**Lipids in infarct versus remote left ventricle of mouse heart 7 days after ischemia/reperfusion**

In mice, the left anterior descending coronary artery was ligated and then released, so the wall it supplies was injured by loss of blood flow and its return. After seven days the saline-flushed left ventricle was split under a light microscope into the infarct zone and remote, uninjured myocardium. Lipids were profiled by targeted LC-MS/MS and scaled to each sample's protein content.

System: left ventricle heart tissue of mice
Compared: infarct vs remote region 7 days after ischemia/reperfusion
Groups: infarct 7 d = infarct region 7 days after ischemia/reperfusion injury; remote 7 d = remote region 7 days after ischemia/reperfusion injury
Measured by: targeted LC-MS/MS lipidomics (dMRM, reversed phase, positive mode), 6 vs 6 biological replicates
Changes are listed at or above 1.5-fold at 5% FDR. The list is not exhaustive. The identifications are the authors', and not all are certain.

Of 230 compounds tested, 13 were higher and none lower in “infarct 7 d” than in “remote 7 d”.

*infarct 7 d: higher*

| molecule | fold | consistent replicates |
| --- | --- | --- |
| CE 24:4 | 9.5x | 6/6 |
| CE 22:4 | 7.9x | 6/6 |
| CE 24:5 | 7.8x | 6/6 |
| CE 20:2 | 5.8x | 6/6 |
| HexCer 18:1;O2/16:0 | 4.7x | 6/6 |
| CE 22:5 | 3.9x | 6/6 |
| CE 20:3 | 3.8x | 6/6 |
| HexCer 18:1;O2/24:1 | 3.8x | 6/6 |
| LPC O-18:1 | 3.5x | 6/6 |
| SM 34:0 | 3.1x | 6/6 |
| CE 22:6 | 2.9x | 6/6 |
| SM 42:3 | 2.4x | 6/6 |
| PC 30:0 | 2x | 6/6 |

The lipids that are higher in the infarct zone are mainly cholesteryl esters with long polyunsaturated chains and hexosylceramides, together with a few sphingomyelins. This pattern fits lipid-laden macrophages and the healing tissue replacing dead cardiomyocytes. No lipid was found to be lower in the infarct zone at this time.